Klp64D – Kinesin-like protein in Drosophila melanogaster

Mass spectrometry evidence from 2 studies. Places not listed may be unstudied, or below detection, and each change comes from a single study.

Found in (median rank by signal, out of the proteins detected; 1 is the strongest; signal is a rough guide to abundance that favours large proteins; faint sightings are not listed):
larva; rank 3200 of 5000 (1 study)
prepupa; rank 4100 of 6900 (1 study)

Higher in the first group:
salm knockdown vs wild type — indirect flight muscles of adult Drosophila melanogaster — 5.3x (n=2)